## eptB Kdo(2)-lipid A phosphoethanolamine 7''-transferase, Escherichia coli

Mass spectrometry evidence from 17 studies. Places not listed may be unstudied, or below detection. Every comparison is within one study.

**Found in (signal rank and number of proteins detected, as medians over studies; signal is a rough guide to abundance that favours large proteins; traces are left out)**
• biofilm  no. 1300 of 2400 (1 study)
• cultured cells  no. 1400 of 2400 (12 studies, middle half 1200 to 1500)
• cultured cells (Escherichia coli with Escherichia virus T7)  no. 1500 of 2700 (1 study)

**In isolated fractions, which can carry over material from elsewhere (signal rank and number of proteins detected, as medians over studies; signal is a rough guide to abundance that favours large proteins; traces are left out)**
• cultured cells, membrane vesicles, gradient fraction 4  no. 520 of 2000 (1 study)
• cultured cells, membrane vesicles, gradient fraction 5  no. 580 of 2000 (1 study)

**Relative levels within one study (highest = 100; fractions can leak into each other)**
• fractions of cultured cells: membrane vesicles, gradient fraction 4 100, membrane vesicles, gradient fraction 3 88, membrane vesicles, gradient fraction 5 81, membrane vesicles, gradient fraction 6 68, down to membrane vesicles 42

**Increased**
• fur ryhB double deletion vs wild type, anaerobic growth [uropathogenic Escherichia coli CFT073 cells grown in MOPS glucose minimal medium]: 1.9× (n=3)
• fur deletion vs wild type, anaerobic growth [Escherichia coli K-12 MG1655 cells grown in MOPS glucose minimal medium]: 1.7× (n=3)
• fur deletion vs wild type, aerobic growth [Escherichia coli K-12 MG1655 cells grown in MOPS glucose minimal medium]: 1.6× (n=3)
• hfq deletion vs wild type [Escherichia coli K-12 MG1655 cells grown in Gutnick minimal medium and nitrogen-starved for 24 h]: 7.4× (n=3)

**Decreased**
• periplasmic hGH production (Hbp signal peptide) vs empty vector [Escherichia coli W3110 Δrha cells carrying a rhamnose-inducible expression vector, grown in LB]: quantified only in empty vector (n=3)
• periplasmic hGH production (OmpA signal peptide) vs empty vector [Escherichia coli W3110 Δrha cells carrying a rhamnose-inducible expression vector, grown in LB]: quantified only in empty vector (n=3)
• periplasmic hGH production (PhoA signal peptide) vs empty vector [Escherichia coli W3110 Δrha cells carrying a rhamnose-inducible expression vector, grown in LB]: quantified only in empty vector (n=3)
• aerobic vs anaerobic growth, wild type [Escherichia coli K-12 MG1655 cells grown in MOPS glucose minimal medium]: 1.9× (n=3)
• 5x rnpA49 amplification vs rnpA49 parent, both at 40 C [Escherichia coli K-12 MG1655 cultures]: 1.3× (n=2)